Apis mellifera 409451 (Thioredoxin)

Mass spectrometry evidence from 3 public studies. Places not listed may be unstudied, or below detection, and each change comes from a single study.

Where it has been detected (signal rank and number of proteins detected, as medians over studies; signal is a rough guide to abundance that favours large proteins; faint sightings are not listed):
• whole body	#170 of 1700 (1 study)
• sperm	#280 of 3400 (1 study)
• venom	#240 of 450 (1 study)